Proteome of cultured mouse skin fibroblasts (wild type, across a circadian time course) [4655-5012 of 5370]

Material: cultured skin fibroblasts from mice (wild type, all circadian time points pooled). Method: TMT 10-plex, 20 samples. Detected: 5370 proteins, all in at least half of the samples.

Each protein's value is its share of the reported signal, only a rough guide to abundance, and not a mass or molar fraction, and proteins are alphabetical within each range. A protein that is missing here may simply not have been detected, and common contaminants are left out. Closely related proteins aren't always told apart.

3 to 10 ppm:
Abca12, Glucosylceramide transporter ABCA12
Abhd11, sn-1-specific diacylglycerol lipase ABHD11
Acp6, Lysophosphatidic acid phosphatase type 6
Adam23, Disintegrin and metalloproteinase domain-containing protein 23
Adck1, AarF domain-containing protein kinase 1
Adgra2, Adhesion G protein-coupled receptor A2
Agap1, Arf-GAP with GTPase, ANK repeat and PH domain-containing protein 1
Agap3, Arf-GAP with GTPase, ANK repeat and PH domain-containing protein 3
Agrn, Agrin
Aif1l, Allograft inflammatory factor 1-like
Ak4, Adenylate kinase 4, mitochondrial
Akap1, A-kinase anchor protein 1, mitochondrial
Aldoc, Fructose-bisphosphate aldolase C
Alg9, Alpha-1,2-mannosyltransferase ALG9
Alkbh5, RNA demethylase ALKBH5
Ankrd49, Ankyrin repeat domain-containing protein 49
Ankrd54, Ankyrin repeat domain-containing protein 54
Anks3, Ankyrin repeat and SAM domain-containing protein 3
Ankzf1, tRNA endonuclease ANKZF1
Antxr1, Anthrax toxin receptor 1
Ap1s2, AP-1 complex subunit sigma-2
Ap4e1, AP-4 complex subunit epsilon-1
Apba3, Amyloid-beta A4 precursor protein-binding family A member 3
Arhgap31, Rho GTPase-activating protein 31
Arhgdib, Rho GDP-dissociation inhibitor 2
Arid4b, AT-rich interactive domain-containing protein 4B
Arih2, E3 ubiquitin-protein ligase ARIH2
Asf1a, Histone chaperone ASF1A
Atp6ap2, Renin receptor
Atp9b, Probable phospholipid-transporting ATPase IIB
Atxn3, Ataxin-3
Axl, Tyrosine-protein kinase receptor UFO
Bak1, Bcl-2 homologous antagonist/killer
Bccip, BRCA2 and CDKN1A-interacting protein
Bcl7b, B-cell CLL/lymphoma 7 protein family member B
Becn1, Beclin-1
Birc2, Baculoviral IAP repeat-containing protein 2
Bloc1s4, Biogenesis of lysosome-related organelles complex 1 subunit 4
Bmp2k, BMP-2-inducible protein kinase
Bms1, BMS1 homolog, ribosome assembly protein (Yeast)
Brat1, Integrator complex assembly factor BRAT1
Carmil1, F-actin-uncapping protein LRRC16A
Cc2d1a, Coiled-coil and C2 domain-containing protein 1A
Ccdc97, Coiled-coil domain-containing protein 97
Ccnh, Cyclin-H
Ccnyl1, Cyclin-Y-like protein 1
Cd276, CD276 antigen
Cd99, CD99 antigen
Cdc27, Cell division cycle protein 27 homolog
Cdk2, Cyclin-dependent kinase 2
Cdk9, Cyclin-dependent kinase 9
Cdkn1c, Cyclin-dependent kinase inhibitor 1C
Cdyl, Chromodomain Y-like protein
Cemip2, Cell surface hyaluronidase
Cep68, Centrosomal protein of 68 kDa
Champ1, Chromosome alignment-maintaining phosphoprotein 1
Cip2a, Protein CIP2A
Clpb, Mitochondrial disaggregase
Clstn1, Calsyntenin-1
Cnnm2/Cnnm4, Metal transporter CNNM2
Cnot7, CCR4-NOT transcription complex subunit 7
Cnot8, CCR4-NOT transcription complex subunit 8
Cntrl, Centriolin
Col14a1, Collagen alpha-1(XIV) chain
Coq9, Ubiquinone biosynthesis protein COQ9, mitochondrial
Cox6a1, Cytochrome c oxidase subunit 6A1, mitochondrial
Csf1, Macrophage colony-stimulating factor 1
Ctcf, Transcriptional repressor CTCF
Ctdsp1/Ctdspl, Carboxy-terminal domain RNA polymerase II polypeptide A small phosphatase 1
Cth, Cystathionine gamma-lyase
Dffa, DNA fragmentation factor subunit alpha
Dhdh, Trans-1,2-dihydrobenzene-1,2-diol dehydrogenase
Dhodh, Dihydroorotate dehydrogenase (quinone), mitochondrial
Dimt1, Dimethyladenosine transferase
Dip2c, Dip2c protein
Dlg3, Disks large homolog 3
Dmap1, DNA methyltransferase 1-associated protein 1
Dmxl1, DmX-like protein 1
Dnajb2, DnaJ homolog subfamily B member 2
Dnttip1, Deoxynucleotidyltransferase terminal-interacting protein 1
Dph2, 2-(3-amino-3-carboxypropyl)histidine synthase subunit 2
Dpy19l1, Protein C-mannosyl-transferase DPY19L1
Dvl1, Segment polarity protein dishevelled homolog DVL-1
Dyrk1a, Dual specificity tyrosine-phosphorylation-regulated kinase 1A
Ears2, Nondiscriminating glutamyl-tRNA synthetase EARS2, mitochondrial
Ecsit, Evolutionarily conserved signaling intermediate in Toll pathway, mitochondrial
Ehhadh, Peroxisomal bifunctional enzyme
Engase, Cytosolic endo-beta-N-acetylglucosaminidase
Enpp5, Ectonucleotide pyrophosphatase/phosphodiesterase family member 5
Entpd5, Ectonucleoside triphosphate diphosphohydrolase 5
Ephb4, Ephrin type-B receptor 4
Ercc6l, DNA excision repair protein ERCC-6-like
Etnk1, Ethanolamine kinase 1
Evl, Ena/VASP-like protein
Exosc4, Exosome complex component RRP41
Exosc9, Exosome complex component RRP45
Eya4, Protein phosphatase EYA4
Fahd1, Oxaloacetate tautomerase FAHD1, mitochondrial
Fas, Tumor necrosis factor receptor superfamily member 6
Fbxl15, F-box/LRR-repeat protein 15
Fbxo38, F-box only protein 38
Fdx2, Ferredoxin-2, mitochondrial
Fez2, Fasciculation and elongation protein zeta-2
Fn3krp, Ketosamine-3-kinase
Foxp1, Forkhead box protein P1
Fra10ac1, Protein FRA10AC1 homolog
Frg1, Protein FRG1
Fuom, Fucose mutarotase
Fut8, Alpha-(1,6)-fucosyltransferase
G6pc3, Glucose-6-phosphatase 3
Ganc, Neutral alpha-glucosidase C
Gatd1, Glutamine amidotransferase-like class 1 domain-containing protein 1
Gdap2, Ganglioside-induced differentiation-associated protein 2
Gdpd1, Lysophospholipase D GDPD1
Ggact, Gamma-glutamylaminecyclotransferase
Gkap1, G kinase-anchoring protein 1
Gle1, mRNA export factor GLE1
Glmp, Glycosylated lysosomal membrane protein
Gm20517, Protein Gm20517
Gmeb2, Glucocorticoid modulatory element-binding protein 2
Golt1b, Vesicle transport protein GOT1B
Gon7, EKC/KEOPS complex subunit GON7
Gosr1, Golgi SNAP receptor complex member 1
Gpalpp1, GPALPP motifs-containing protein 1
Gpcpd1, Glycerophosphocholine phosphodiesterase GPCPD1
Gpn1, GPN-loop GTPase 1
Gpr107, Protein GPR107
Grwd1, Glutamate-rich WD repeat-containing protein 1
Gsk3a, Glycogen synthase kinase-3 alpha
H2-M3, Histocompatibility 2, M region locus 3
Haus6, Protein Haus6
Hebp1, Heme-binding protein 1
Hikeshi, Protein Hikeshi
Hltf, Helicase-like transcription factor
Ibtk, Inhibitor of Bruton tyrosine kinase
Ift20, Intraflagellar transport protein 20 homolog
Ift74, Intraflagellar transport protein 74 homolog
Igsf10, Immunoglobulin superfamily member 10
Igsf8, Immunoglobulin superfamily member 8
Imp4, U3 small nucleolar ribonucleoprotein protein IMP4
Inip, SOSS complex subunit C
Inpp5f, Phosphatidylinositide phosphatase SAC2
Inpp5k, Inositol polyphosphate 5-phosphatase K
Ints15, Integrator complex subunit 15
Ints2, Integrator complex subunit 2
Ip6k1, Inositol hexakisphosphate kinase 1
Ipo8, Importin-8
Irak1, Interleukin-1 receptor-associated kinase 1
Isoc2b, Isochorismatase domain-containing protein 2B
Kifc1, Kinesin-like protein KIFC1
Krit1, Krev interaction trapped protein 1
Kti12, Protein KTI12 homolog
Kyat3, Kynurenine--oxoglutarate transaminase 3
Laptm4a, Lysosomal-associated transmembrane protein 4A
Lars2, Probable leucine--tRNA ligase, mitochondrial
Ldlrap1, Low density lipoprotein receptor adapter protein 1
Leng8, Leukocyte receptor cluster member 8 homolog
Lgals8, Galectin-8
Limd1, LIM domain-containing protein 1
Lonp2, Lon protease homolog 2, peroxisomal
Lpcat1, Lysophosphatidylcholine acyltransferase 1
Lrch1, Leucine-rich repeat and calponin homology domain-containing protein 1
Lrrc17, Leucine-rich repeat-containing protein 17
Lzts2, Leucine zipper putative tumor suppressor 2
Mapkap1, Target of rapamycin complex 2 subunit MAPKAP1
Mapkbp1, Mitogen-activated protein kinase-binding protein 1
Mapre3, Microtubule-associated protein RP/EB family member 3
Marchf5, E3 ubiquitin-protein ligase MARCHF5
Max, Protein max
Med10, Mediator of RNA polymerase II transcription subunit 10
Med21, Mediator of RNA polymerase II transcription subunit 21
Med25, Mediator of RNA polymerase II transcription subunit 25
Men1, Menin
Mib1, E3 ubiquitin-protein ligase MIB1
Mif4gd, MIF4G domain-containing protein
Mllt11, Protein AF1q
Mmgt1, ER membrane protein complex subunit 5
Mns1, Meiosis-specific nuclear structural protein 1
Morc2a, ATPase MORC2A
Mrpl21, Large ribosomal subunit protein bL21m
Mrpl23, Large ribosomal subunit protein uL23m
Mrpl55, Large ribosomal subunit protein mL55
Mrps24, Small ribosomal subunit protein uS3m
Mrps35, Small ribosomal subunit protein mS35
Mta3, Metastasis-associated protein MTA3
Mtmr12, Myotubularin-related protein 12
Mtmr3/Mtmr4, Phosphatidylinositol-3,5-bisphosphate 3-phosphatase MTMR3
Nadk, NAD kinase
Nanp, N-acylneuraminate-9-phosphatase
Natd1, Protein NATD1
Nbea, Neurobeachin
Nceh1, Neutral cholesterol ester hydrolase 1
Nde1, Nuclear distribution protein nudE homolog 1
Nedd1, Protein NEDD1
Nelfb, Negative elongation factor B
Nfat5, Nuclear factor of activated T-cells 5
Nipsnap3b, Protein NipSnap homolog 3B
Nme4, Nucleoside diphosphate kinase, mitochondrial
Nme7, Nucleoside diphosphate kinase homolog 7
Nol10, Nucleolar protein 10
Nol3, Nucleolar protein 3
Nol9, Polynucleotide 5'-hydroxyl-kinase NOL9
Nom1, Nucleolar MIF4G domain-containing protein 1
Nop9, Nucleolar protein 9
Nsmaf, Protein FAN
Nsun5, 28S rRNA (cytosine-C(5))-methyltransferase
Nt5dc3, 5'-nucleotidase domain-containing protein 3
Nudt19, Acyl-coenzyme A diphosphatase NUDT19
Nxt1/Nxt2, NTF2-related export protein 1
Oard1, ADP-ribose glycohydrolase OARD1
Orc4, Origin recognition complex subunit 4
Osbpl5, Oxysterol-binding protein-related protein 5
Ovca2, Esterase OVCA2
P4ha3, Prolyl 4-hydroxylase subunit alpha-3
Pald1, Paladin
Pals1, Protein PALS1
Pank2, Pantothenate kinase 2, mitochondrial
Pard3, Partitioning defective 3 homolog
Pcdhga8, MCG133388, isoform CRA_m
Pcnt, Pericentrin
Pdpr, Pyruvate dehydrogenase phosphatase regulatory subunit, mitochondrial
Pex39, Peroxisomal biogenesis factor 39
Pfn2, Profilin-2
Phc3, Polyhomeotic-like protein 3
Phf23, PHD finger protein 23
Pigg, Protein Pigg
Pip4k2a, Phosphatidylinositol 5-phosphate 4-kinase type-2 alpha
Plekhg3, Pleckstrin homology domain-containing family G member 3
Pmm1, Phosphomannomutase 1
Pmvk, Phosphomevalonate kinase
Pnpla8, Calcium-independent phospholipase A2-gamma
Pnpo, Pyridoxine-5'-phosphate oxidase
Pogz, Pogo transposable element with ZNF domain
Pola2, DNA polymerase alpha subunit B
Polr3b, DNA-directed RNA polymerase III subunit RPC2
Pop1, Blood vessel epicardial substance
Pphln1, Periphilin-1
Ppp2r2d, Serine/threonine-protein phosphatase 2A 55 kDa regulatory subunit B delta isoform
Psme4, Proteasome activator complex subunit 4
Psmg3, Proteasome assembly chaperone 3
Ptpmt1, Phosphatidylglycerophosphatase and protein-tyrosine phosphatase 1
Ptprs, Receptor-type tyrosine-protein phosphatase S
Pus1, Pseudouridylate synthase 1 homolog
Q8K039, Uncharacterized protein KIAA1143 homolog
Q91WD4, UPF0415 protein C7orf25 homolog
R3hcc1l, Coiled-coil domain-containing protein R3HCC1L
Rab24, Ras-related protein Rab-24
Raf1, RAF proto-oncogene serine/threonine-protein kinase
Ralgapb, Ral GTPase-activating protein subunit beta
Rapgef1, Protein Rapgef1
Rasa4, Ras GTPase-activating protein 4
Rft1, Man(5)GlcNAc(2)-PP-dolichol translocation protein RFT1
Rftn2, Raftlin-2
Rgs10, Regulator of G-protein signaling 10
Rmc1, Regulator of MON1-CCZ1 complex
Rpap1, RNA polymerase II-associated protein 1
Rpp38, Ribonuclease P protein subunit p38
Rps6ka4, Ribosomal protein S6 kinase alpha-4
Rrp7a, Ribosomal RNA-processing protein 7 homolog A
Rsl1d1, Ribosomal L1 domain-containing protein 1
Rtn2, Reticulon-2
Rxra, Retinoic acid receptor RXR-alpha
Sbf2, Myotubularin-related protein 13
Sbno1, Protein strawberry notch homolog 1
Sco1, Protein SCO1 homolog, mitochondrial
Sco2, Protein SCO2 homolog, mitochondrial
Sdcbp, Syntenin-1
Sdhaf2, Succinate dehydrogenase assembly factor 2, mitochondrial
Sdsl, Serine dehydratase-like
Sema3c, Semaphorin-3C
Sesn2, Sestrin-2
Sestd1, SEC14 domain and spectrin repeat-containing protein 1
Sh2b1, SH2B adapter protein 1
Sh3bgrl2, SH3 domain-binding glutamic acid-rich-like protein 2
Sh3bp4, SH3 domain-binding protein 4
Shprh, E3 ubiquitin-protein ligase SHPRH
Shroom2, Protein Shroom2
Sin3b, Paired amphipathic helix protein Sin3b
Sirt1, NAD-dependent protein deacetylase sirtuin-1
Slc25a40, Mitochondrial glutathione transporter SLC25A40
Slc30a7, Zinc transporter 7
Slc35f6, Solute carrier family 35 member F6
Slc43a3, Equilibrative nucleobase transporter 1
Slc4a7, Sodium bicarbonate cotransporter 3
Slc7a6os, Probable RNA polymerase II nuclear localization protein SLC7A6OS
Slu7, Pre-mRNA-splicing factor SLU7
Smad5, Mothers against decapentaplegic homolog 5
Smap2, Stromal membrane-associated protein 2
Smcr8, Guanine nucleotide exchange protein SMCR8
Smg9, Nonsense-mediated mRNA decay factor SMG9
Smyd2, N-lysine methyltransferase SMYD2
Smyd3, Histone-lysine N-methyltransferase SMYD3
Spg11, Spatacsin
Spg7, Mitochondrial inner membrane m-AAA protease component paraplegin
Srcap, Protein Gm42715
St3gal1, CMP-N-acetylneuraminate-beta-galactosamide-alpha-2,3-sialyltransferase 1
Stambpl1, AMSH-like protease
Stard10, START domain-containing protein 10
Stard3, StAR-related lipid transfer protein 3
Stat5b, Signal transducer and activator of transcription 5B
Steap3, Metalloreductase STEAP3
Stk11, Serine/threonine-protein kinase STK11
Strip1, Striatin-interacting protein 1
Stx2, Syntaxin-2
Stxbp4, Syntaxin-binding protein 4
Sulf2, Extracellular sulfatase Sulf-2
Syde1, Rho GTPase-activating protein SYDE1
Synj2bp, Synaptojanin-2-binding protein
Syvn1, E3 ubiquitin-protein ligase synoviolin
Szrd1, SUZ RNA-binding domain-containing
Taco1, Translational activator of cytochrome c oxidase 1
Taf10, Transcription initiation factor TFIID subunit 10
Tbc1d23, TBC1 domain family member 23
Tbl1xr1, F-box-like/WD repeat-containing protein TBL1XR1
Tbp, TATA-box-binding protein
Tcf7l1, Transcription factor 7-like 1
Tdrd3, Tudor domain-containing protein 3
Tead3, Transcriptional enhancer factor TEF-5
Tefm, Transcription elongation factor, mitochondrial
Tent5a, Terminal nucleotidyltransferase 5A
Tep1, Telomerase protein component 1
Tfcp2, Alpha-globin transcription factor CP2
Tma16, Translation machinery-associated protein 16
Tmem126a, Transmembrane protein 126A
Tmem165, Putative divalent cation/proton antiporter TMEM165
Tmem167a, Protein kish-A
Tomm6, Mitochondrial import receptor subunit TOM6 homolog
Top2a, DNA topoisomerase 2-alpha
Tp53, Cellular tumor antigen p53
Traf5, TNF receptor-associated factor 5
Trim16, Tripartite motif-containing protein 16
Trim34a/Trim34b, E3 ubiquitin-protein ligase TRIM34A
Trmu, Mitochondrial tRNA-specific 2-thiouridylase 1
Trpm7, Transient receptor potential cation channel subfamily M member 7
Tsc2, Tuberin
Tsc22d4, TSC22 domain family protein 4
Ttc33, Tetratricopeptide repeat protein 33
Ttc39b, Tetratricopeptide repeat protein 39B
Ttl, Tubulin--tyrosine ligase
Tubgcp4, Gamma-tubulin complex component 4
Tusc3, Dolichyl-diphosphooligosaccharide--protein glycosyltransferase subunit TUSC3
Ubtd2, Ubiquitin domain-containing protein 2
Unc5b, Netrin receptor UNC5B
Uros, Uroporphyrinogen-III synthase
Utp15, U3 small nucleolar RNA-associated protein 15 homolog
Utp23, rRNA-processing protein UTP23 homolog
Vldlr, Very low-density lipoprotein receptor
Vps37a, Vacuolar protein sorting-associated protein 37A
Vps37b, Vacuolar protein sorting-associated protein 37B
Vps39, Vam6/Vps39-like protein
Wdfy3, WD repeat and FYVE domain-containing protein 3
Wdr48, WD repeat-containing protein 48
Wrap53, Telomerase Cajal body protein 1
Wwc2, Protein WWC2
Ythdf2, YTH domain-containing family protein 2
Zfand6, AN1-type zinc finger protein 6
Zfyve16, Zinc finger FYVE domain-containing protein 16
Znrd2, Protein ZNRD2